Title: 60S ribosomal protein L36a (I79_009931) in Cricetulus griseus

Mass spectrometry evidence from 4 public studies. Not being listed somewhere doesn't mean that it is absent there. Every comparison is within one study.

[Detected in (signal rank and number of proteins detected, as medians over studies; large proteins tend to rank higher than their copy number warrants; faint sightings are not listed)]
- V79 cells  no. 820 of 2200 (1 study)
- CHO-K1GS cells  no. 1400 of 4700 (1 study)
- CHO-K1 cells  no. 2800 of 5000 (2 studies, 1900 to 3800)

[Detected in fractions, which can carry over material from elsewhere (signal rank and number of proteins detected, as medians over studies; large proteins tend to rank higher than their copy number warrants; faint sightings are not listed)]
- CHO cells, subcellular fractions pooled  no. 640 of 4600 (1 study)